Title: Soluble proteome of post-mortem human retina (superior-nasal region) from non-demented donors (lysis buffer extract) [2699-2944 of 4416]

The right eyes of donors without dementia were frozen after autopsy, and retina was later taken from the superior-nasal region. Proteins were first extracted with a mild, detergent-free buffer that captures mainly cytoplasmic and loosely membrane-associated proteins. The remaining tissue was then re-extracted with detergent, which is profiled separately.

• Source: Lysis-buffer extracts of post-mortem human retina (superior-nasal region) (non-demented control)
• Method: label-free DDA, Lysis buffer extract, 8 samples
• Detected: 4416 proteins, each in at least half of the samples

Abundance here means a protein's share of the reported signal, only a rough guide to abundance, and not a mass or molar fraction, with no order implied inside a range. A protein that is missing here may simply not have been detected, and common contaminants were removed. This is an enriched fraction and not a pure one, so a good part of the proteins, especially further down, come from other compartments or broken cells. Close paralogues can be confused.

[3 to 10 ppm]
symbol,accession,name,annotated in
ABI1,Q8IZP0,Abl interactor 1,cytoplasm and nucleus
ABRAXAS2,Q15018,BRISC complex subunit Abraxas 2,cytoplasm and nucleus
ADARB1,P78563,Double-stranded RNA-specific editase 1,nucleus and nucleolus
ADH1B,P00325,All-trans-retinol dehydrogenase [NAD(+)] ADH1B,cytoplasm
AIP,O00170,AH receptor-interacting protein,cytoplasm
AKR1B15,C9JRZ8,Aldo-keto reductase family 1 member B15,mitochondrion and cytoplasm
ANTXR1,Q9H6X2,Anthrax toxin receptor 1,cell membrane and cell projection
AP1G1,O43747,AP-1 complex subunit gamma-1,Golgi and cytoplasmic vesicle
AP2S1,P53680,AP-2 complex subunit sigma,cell membrane and membrane
ARF4,P18085,ADP-ribosylation factor 4,Golgi and membrane
ARHGAP32,A7KAX9,Rho GTPase-activating protein 32,postsynaptic density and cell projection
ARL8A,Q96BM9,ADP-ribosylation factor-like protein 8A,late endosome membrane and lysosome
ARPC1B,O15143,Actin-related protein 2/3 complex subunit 1B,cytoplasm and cytoskeleton
ARPIN,Q7Z6K5,Arpin,cell projection and lamellipodium
ATL2,Q8NHH9,Atlastin-2,endoplasmic reticulum
BACE1,P56817,Beta-secretase 1,cell membrane and Golgi
BAG2,O95816,BAG family molecular chaperone regulator 2,
BANF1,O75531,Barrier-to-autointegration factor,nucleus and chromosome
BAX,Q07812,Apoptosis regulator BAX,mitochondrion and cytoplasm
BCAS2,O75934,Pre-mRNA-splicing factor SPF27,nucleus and nucleolus
BRAF,P15056,Serine/threonine-protein kinase B-raf,nucleus and cytoplasm
C2orf49,Q9BVC5,Ashwin,nucleus
C6,P13671,Complement component C6,secreted and target cell membrane
CACNB1,Q02641,Voltage-dependent L-type calcium channel subunit beta-1,cell membrane and sarcolemma
CALCOCO1,Q9P1Z2,Calcium-binding and coiled-coil domain-containing protein 1,cytoplasm and nucleus
CAMK2B,Q13554,Calcium/calmodulin-dependent protein kinase type II subunit beta,cytoplasm and cytoskeleton
CAMSAP2,Q08AD1,Calmodulin-regulated spectrin-associated protein 2,cytoplasm and cytoskeleton
CASK,O14936,Peripheral plasma membrane protein CASK,nucleus and cytoplasm
CASP3,P42574,Caspase-3,cytoplasm
CBR3,O75828,Carbonyl reductase [NADPH] 3,cytoplasm
CC2D1B,Q5T0F9,Coiled-coil and C2 domain-containing protein 1B,nucleus
CCDC127,Q96BQ5,Coiled-coil domain-containing protein 127,
CCDC47,Q96A33,PAT complex subunit CCDC47,endoplasmic reticulum and rough endoplasmic reticulum membrane
CCNY,Q8ND76,Cyclin-Y,cell membrane and nucleus
CD200,P41217,OX-2 membrane glycoprotein,cell membrane
CD82,P27701,CD82 antigen,cell membrane and cytoplasmic vesicle
CDH13,P55290,Cadherin-13,cell membrane and cytoplasm
CELF1,Q92879,CUGBP Elav-like family member 1,nucleus and cytoplasm
CFHR1,Q03591,Complement factor H-related protein 1,secreted
CHDH,Q8NE62,"Choline dehydrogenase, mitochondrial",mitochondrion
CHMP1B,Q7LBR1,Charged multivesicular body protein 1b,cytoplasm and cytosol
CHMP3,Q9Y3E7,Charged multivesicular body protein 3,cytoplasm and cytosol
CHST14,Q8NCH0,Carbohydrate sulfotransferase 14,Golgi
CLASP1,Q7Z460,CLIP-associating protein 1,cytoplasm and cytoskeleton
CLCN7,P51798,H(+)/Cl(-) exchange transporter 7,lysosome
CLDN11,O75508,Claudin-11,cell junction and tight junction
CLEC16A,Q2KHT3,Protein CLEC16A,endosome membrane and lysosome
CLGN,O14967,Calmegin,endoplasmic reticulum
CLIC5,Q9NZA1,Chloride intracellular channel protein 5,cytoplasm and cytoskeleton
CLPP,Q16740,"ATP-dependent Clp protease proteolytic subunit, mitochondrial",mitochondrion
CNRIP1,Q96F85,CB1 cannabinoid receptor-interacting protein 1,
COL4A1,P02462,Collagen alpha-1(IV) chain,secreted and extracellular space
COMMD9,Q9P000,COMM domain-containing protein 9,nucleus and cytoplasmic vesicle
COPB1,P53618,Coatomer subunit beta,cytoplasm and Golgi
COQ3,Q9NZJ6,"Ubiquinone biosynthesis O-methyltransferase, mitochondrial",mitochondrion
COX20,Q5RI15,"Cytochrome c oxidase assembly protein COX20, mitochondrial",mitochondrion
CPOX,P36551,"Oxygen-dependent coproporphyrinogen-III oxidase, mitochondrial",mitochondrion
CRADD,P78560,Death domain-containing protein CRADD,cytoplasm and nucleus
CRPPA,A4D126,D-ribitol-5-phosphate cytidylyltransferase,cytoplasm and cytosol
CRYGC,P07315,Gamma-crystallin C,
CRYGD,P07320,Gamma-crystallin D,
CSE1L,P55060,Exportin-2,cytoplasm and nucleus
CUL4B,Q13620,Cullin-4B,cytoplasm and nucleus
DAD1,P61803,Dolichyl-diphosphooligosaccharide--protein glycosyltransferase subunit DAD1,endoplasmic reticulum
DCTPP1,Q9H773,dCTP pyrophosphatase 1,mitochondrion and nucleus
DDX19B,Q9UMR2,ATP-dependent RNA helicase DDX19B,cytoplasm and nucleus
DGUOK,Q16854,"Deoxyguanosine kinase, mitochondrial",mitochondrion
DLG2,Q15700,Disks large homolog 2,cell membrane and postsynaptic density
DNAJB11,Q9UBS4,DnaJ homolog subfamily B member 11,endoplasmic reticulum
DTD1,Q8TEA8,D-aminoacyl-tRNA deacylase 1,nucleus and cytoplasm
EFEMP1,Q12805,EGF-containing fibulin-like extracellular matrix protein 1,secreted and extracellular space
EHD1,Q9H4M9,EH domain-containing protein 1,recycling endosome membrane and early endosome membrane
EHD2,Q9NZN4,EH domain-containing protein 2,cell membrane and membrane
EIF3L,Q9Y262,Eukaryotic translation initiation factor 3 subunit L,cytoplasm
ENPP6,Q6UWR7,Glycerophosphocholine cholinephosphodiesterase ENPP6,cell membrane
EPN2,O95208,Epsin-2,cytoplasm and cytoplasmic vesicle
EPPK1,P58107,Epiplakin,cytoplasm and cytoskeleton
EPS15,P42566,Epidermal growth factor receptor substrate 15,cytoplasm and cell membrane
ERC1,Q8IUD2,ELKS/Rab6-interacting/CAST family member 1,cytoplasm and cytoskeleton
ESPN,B1AK53,Espin,cytoplasm and cytoskeleton
FAS,P25445,Tumor necrosis factor receptor superfamily member 6,cell membrane and membrane raft
FMN2,Q9NZ56,Formin-2,cytoplasm and cytoskeleton
FRZB,Q92765,Secreted frizzled-related protein 3,secreted
FXYD6,Q9H0Q3,FXYD domain-containing ion transport regulator 6,cell membrane
FYCO1,Q9BQS8,FYVE and coiled-coil domain-containing protein 1,cytoplasmic vesicle and autophagosome
G3BP1,Q13283,Ras GTPase-activating protein-binding protein 1,cytoplasm and cytosol
GALNT2,Q10471,Polypeptide N-acetylgalactosaminyltransferase 2,Golgi and secreted
GART,P22102,Trifunctional purine biosynthetic protein adenosine-3,
GATM,P50440,"Glycine amidinotransferase, mitochondrial",mitochondrion and cytoplasm
GFER,P55789,FAD-linked sulfhydryl oxidase ALR,mitochondrion and cytoplasm
GMFG,O60234,Glia maturation factor gamma,
GNG4,P50150,Guanine nucleotide-binding protein G(I)/G(S)/G(O) subunit gamma-4,cell membrane
GOLGA1,Q92805,Golgin subfamily A member 1,Golgi and cytoplasmic vesicle
GOLM1,Q8NBJ4,Golgi membrane protein 1,Golgi
GPATCH11,Q8N954,G patch domain-containing protein 11,chromosome and centromere
GPS1,Q13098,COP9 signalosome complex subunit 1,cytoplasm and nucleus
GSTM5,P46439,Glutathione S-transferase Mu 5,cytoplasm
GXYLT1,Q4G148,Glucoside xylosyltransferase 1,membrane
GYS1,P13807,"Glycogen [starch] synthase, muscle",
HBS1L,Q9Y450,HBS1-like protein,cytoplasm
HDAC2,Q92769,Histone deacetylase 2,nucleus and cytoplasm
HOPX,Q9BPY8,Homeodomain-only protein,nucleus and cytoplasm
HRAS,P01112,GTPase HRas,cell membrane and Golgi
HSCB,Q8IWL3,Iron-sulfur cluster co-chaperone protein HscB,cytoplasm and mitochondrion
HSDL1,Q3SXM5,Inactive hydroxysteroid dehydrogenase-like protein 1,mitochondrion
HSPA6,P17066,Heat shock 70 kDa protein 6,
IARS1,P41252,"Isoleucine--tRNA ligase, cytoplasmic",cytoplasm and cytosol
IGF2R,P11717,Cation-independent mannose-6-phosphate receptor,Golgi and endosome membrane
INPP1,P49441,Inositol polyphosphate 1-phosphatase,
JUP,P14923,Junction plakoglobin,cell junction and adherens junction
KCNJ13,O60928,Inward rectifier potassium channel 13,membrane and cell membrane
KIAA1191,Q96A73,Putative monooxygenase p33MONOX,cytoplasm
KLC4,Q9NSK0,Kinesin light chain 4,cytoplasm and cytoskeleton
KRT19,P08727,"Keratin, type I cytoskeletal 19",
L3HYPDH,Q96EM0,Trans-3-hydroxy-L-proline dehydratase,
LACTB,P83111,"Serine beta-lactamase-like protein LACTB, mitochondrial",mitochondrion
LEMD2,Q8NC56,LEM domain-containing protein 2,nucleus and cytoplasm
LGSN,Q5TDP6,Lengsin,
LINGO1,Q96FE5,Leucine-rich repeat and immunoglobulin-like domain-containing nogo receptor-interacting protein 1,cell membrane
LSM1,O15116,U6 snRNA-associated Sm-like protein LSm1,cytoplasm and p-body
LSP1,P33241,Lymphocyte-specific protein 1,cell membrane
MAGI2,Q86UL8,"Membrane-associated guanylate kinase, WW and PDZ domain-containing protein 2",cytoplasm and late endosome
MBLAC1,A4D2B0,Metallo-beta-lactamase domain-containing protein 1,cytoplasm and cytosol
MCU,Q8NE86,"Calcium uniporter protein, mitochondrial",mitochondrion
MEGF9,Q9H1U4,Multiple epidermal growth factor-like domains protein 9,membrane
MLF2,Q15773,Myeloid leukemia factor 2,cytoplasm and nucleus
MRPL19,P49406,Large ribosomal subunit protein bL19m,mitochondrion
MRPL3,P09001,Large ribosomal subunit protein uL3m,mitochondrion
MRPL47,Q9HD33,Large ribosomal subunit protein uL29m,mitochondrion
MT-ND1,P03886,NADH-ubiquinone oxidoreductase chain 1,mitochondrion
MT1B,P07438,Metallothionein-1B,
MTRES1,Q9P0P8,Mitochondrial transcription rescue factor 1,mitochondrion
MTURN,Q8N3F0,Maturin,cytoplasm
MVD,P53602,Diphosphomevalonate decarboxylase,cytoplasm
MYCBP,Q99417,c-Myc-binding protein,cytoplasm and nucleus
NAP1L5,Q96NT1,Nucleosome assembly protein 1-like 5,nucleus
NCBP2,P52298,Nuclear cap-binding protein subunit 2,nucleus and cytoplasm
NCSTN,Q92542,Nicastrin,membrane and cytoplasmic vesicle membrane
NDUFA11,Q86Y39,NADH dehydrogenase [ubiquinone] 1 alpha subcomplex subunit 11,mitochondrion
NECAP1,Q8NC96,Adaptin ear-binding coat-associated protein 1,cytoplasmic vesicle and clathrin-coated vesicle membrane
NHLRC3,Q5JS37,NHL repeat-containing protein 3,secreted
NLN,Q9BYT8,"Neurolysin, mitochondrial",mitochondrion and cytoplasm
NOVA2,Q9UNW9,RNA-binding protein Nova-2,nucleus
NUMBL,Q9Y6R0,Numb-like protein,cytoplasm
OGFR,Q9NZT2,Opioid growth factor receptor,cytoplasm and nucleus
PACS1,Q6VY07,Phosphofurin acidic cluster sorting protein 1,Golgi
PALMD,Q9NP74,Palmdelphin,cytoplasm and cell projection
PANK4,Q9NVE7,4'-phosphopantetheine phosphatase,cytoplasm
PBDC1,Q9BVG4,Protein PBDC1,
PGGT1B,P53609,Geranylgeranyl transferase type-1 subunit beta,
PHC2,Q8IXK0,Polyhomeotic-like protein 2,nucleus
PINK1,Q9BXM7,"Serine/threonine-protein kinase PINK1, mitochondrial",mitochondrion and cytoplasm
PITPNB,P48739,Phosphatidylinositol transfer protein beta isoform,Golgi and endoplasmic reticulum
PKIB,Q9C010,cAMP-dependent protein kinase inhibitor beta,
PKP4,Q99569,Plakophilin-4,cell junction and desmosome
PLAAT3,P53816,Phospholipase A and acyltransferase 3,cell membrane and cytoplasm
PLEKHA5,Q9HAU0,Pleckstrin homology domain-containing family A member 5,cytoplasm
PLEKHA7,Q6IQ23,Pleckstrin homology domain-containing family A member 7,cell junction and adherens junction
PLSCR3,Q9NRY6,Phospholipid scramblase 3,mitochondrion and nucleus
PMP2,P02689,Myelin P2 protein,cytoplasm
PNN,Q9H307,Pinin,nucleus and cell junction
PON2,Q15165,Serum paraoxonase/arylesterase 2,membrane
PPP6R3,Q5H9R7,Serine/threonine-protein phosphatase 6 regulatory subunit 3,cytoplasm and nucleus
PRCC,Q92733,Proline-rich protein PRCC,nucleus
PSME3IP1,Q9GZU8,PSME3-interacting protein,nucleus
PTPN23,Q9H3S7,Tyrosine-protein phosphatase non-receptor type 23,nucleus and cytoplasm
QKI,Q96PU8,KH domain-containing RNA-binding protein QKI,nucleus and cytoplasm
RAB11FIP5,Q9BXF6,Rab11 family-interacting protein 5,cytoplasm and recycling endosome membrane
RAB12,Q6IQ22,Ras-related protein Rab-12,recycling endosome membrane and lysosome
RAB3GAP1,Q15042,Rab3 GTPase-activating protein catalytic subunit,cytoplasm and endoplasmic reticulum
RAB8B,Q92930,Ras-related protein Rab-8B,cell membrane and cytoplasmic vesicle
RABGGTA,Q92696,Geranylgeranyl transferase type-2 subunit alpha,
RALB,P11234,Ras-related protein Ral-B,cell membrane and midbody
RBBP9,O75884,Serine hydrolase RBBP9,
RBM17,Q96I25,Splicing factor 45,nucleus
RBM25,P49756,RNA-binding protein 25,nucleus and cytoplasm
RECQL,P46063,ATP-dependent DNA helicase Q1,nucleus
RELCH,Q9P260,RAB11-binding protein RELCH,recycling endosome and Golgi
RETREG2,Q8NC44,Reticulophagy regulator 2,endoplasmic reticulum
REXO2,Q9Y3B8,"Oligoribonuclease, mitochondrial",mitochondrion and cytoplasm
RHOC,P08134,Rho-related GTP-binding protein RhoC,cell membrane and cleavage furrow
RIMS1,Q86UR5,Regulating synaptic membrane exocytosis protein 1,cell membrane and synapse
ROCK1,Q13464,Rho-associated protein kinase 1,cytoplasm and cytoskeleton
RPL36AL,Q969Q0,Ribosomal protein eL42-like,cytoplasm
RRAS,P10301,Ras-related protein R-Ras,cell membrane
RRAS2,P62070,Ras-related protein R-Ras2,cell membrane and Golgi
RRH,O14718,Visual pigment-like receptor peropsin,membrane
RTBDN,Q9BSG5,Retbindin,secreted and extracellular space
S100A16,Q96FQ6,Protein S100-A16,nucleus and nucleolus
SARDH,Q9UL12,"Sarcosine dehydrogenase, mitochondrial",mitochondrion
SATB2,Q9UPW6,DNA-binding protein SATB2,nucleus
SCG5,P05408,Neuroendocrine protein 7B2,secreted
SDC4,P31431,Syndecan-4,membrane and secreted
SDCBP,O00560,Syntenin-1,cell junction and focal adhesion
SDHAF2,Q9NX18,"Succinate dehydrogenase assembly factor 2, mitochondrial",mitochondrion
SDHC,Q99643,"Succinate dehydrogenase cytochrome b560 subunit, mitochondrial",mitochondrion
SEMA4D,Q92854,Semaphorin-4D,cell membrane
SF3B4,Q15427,Splicing factor 3B subunit 4,nucleus
SH3KBP1,Q96B97,SH3 domain-containing kinase-binding protein 1,cytoplasm and cytoskeleton
SHANK3,Q9BYB0,SH3 and multiple ankyrin repeat domains protein 3,cytoplasm and postsynaptic density
SLC24A1,O60721,Sodium/potassium/calcium exchanger 1,cell membrane
SLC25A25,Q6KCM7,Mitochondrial adenyl nucleotide antiporter SLC25A25,mitochondrion
SLC27A6,Q9Y2P4,Long-chain fatty acid transport protein 6,cell membrane and sarcolemma
SLC38A2,Q96QD8,Sodium-coupled neutral amino acid symporter 2,cell membrane
SLC38A3,Q99624,Sodium-coupled neutral amino acid transporter 3,cell membrane and basolateral cell membrane
SLC39A12,Q504Y0,Zinc transporter ZIP12,membrane
SLC6A11,P48066,Sodium- and chloride-dependent GABA transporter 3,cell membrane
SLC6A13,Q9NSD5,Sodium- and chloride-dependent GABA transporter 2,cell membrane and basolateral cell membrane
SLC6A20,Q9NP91,Sodium- and chloride-dependent transporter XTRP3,apical cell membrane
SLC6A9,P48067,Sodium- and chloride-dependent glycine transporter 1,cell membrane
SLC7A2,P52569,Cationic amino acid transporter 2,cell membrane
SNX12,Q9UMY4,Sorting nexin-12,membrane
SNX18,Q96RF0,Sorting nexin-18,endomembrane system and endosome membrane
SRPRB,Q9Y5M8,Signal recognition particle receptor subunit beta,endoplasmic reticulum
SRSF11,Q05519,Serine/arginine-rich splicing factor 11,nucleus
STAMBP,O95630,STAM-binding protein,nucleus and membrane
STK39,Q9UEW8,STE20/SPS1-related proline-alanine-rich protein kinase,cytoplasm and nucleus
STRN3,Q13033,Striatin-3,cytoplasm and membrane
SYNGR2,O43760,Synaptogyrin-2,cytoplasmic vesicle membrane and cytoplasmic vesicle
TBC1D24,Q9ULP9,TBC1 domain family member 24,cell membrane and cytoplasm
TBC1D5,Q92609,TBC1 domain family member 5,endosome membrane and cytoplasmic vesicle
TCEAL2,Q9H3H9,Transcription elongation factor A protein-like 2,nucleus
TIMM44,O43615,Mitochondrial import inner membrane translocase subunit TIM44,mitochondrion
TMOD3,Q9NYL9,Tropomodulin-3,cytoplasm and cytoskeleton
TNPO1,Q92973,Transportin-1,cytoplasm and nucleus
TPD52L1,Q16890,Tumor protein D53,
TRNT1,Q96Q11,"CCA tRNA nucleotidyltransferase 1, mitochondrial",mitochondrion and cytoplasm
TSC22D3,Q99576,TSC22 domain family protein 3,cytoplasm and nucleus
TSG101,Q99816,Tumor susceptibility gene 101 protein,cytoplasm and early endosome membrane
TTC9,Q92623,Tetratricopeptide repeat protein 9A,
TUBA8,Q9NY65,Tubulin alpha-8 chain,cytoplasm and cytoskeleton
TYRP1,P17643,"5,6-dihydroxyindole-2-carboxylic acid oxidase",melanosome membrane
UBLCP1,Q8WVY7,Ubiquitin-like domain-containing CTD phosphatase 1,nucleus
UBR7,Q8N806,Putative E3 ubiquitin-protein ligase UBR7,
UCHL3,P15374,Ubiquitin carboxyl-terminal hydrolase isozyme L3,cytoplasm
UQCR10,Q9UDW1,Cytochrome b-c1 complex subunit 9,mitochondrion
UTRN,P46939,Utrophin,postsynaptic cell membrane and cytoplasm
VTA1,Q9NP79,Vacuolar protein sorting-associated protein VTA1 homolog,cytoplasm and endosome membrane
VTI1B,Q9UEU0,Vesicle transport through interaction with t-SNAREs homolog 1B,early endosome membrane and late endosome membrane
WDR7,Q9Y4E6,WD repeat-containing protein 7,
ZC3H14,Q6PJT7,Zinc finger CCCH domain-containing protein 14,nucleus and cytoplasm
ZC3H18,Q86VM9,Zinc finger CCCH domain-containing protein 18,nucleus
ZC3H4,Q9UPT8,Zinc finger CCCH domain-containing protein 4,chromosome
ZMPSTE24,O75844,CAAX prenyl protease 1 homolog,endoplasmic reticulum and nucleus
ZRANB2,O95218,Zinc finger Ran-binding domain-containing protein 2,nucleus
ZSCAN18,Q8TBC5,Zinc finger and SCAN domain-containing protein 18,nucleus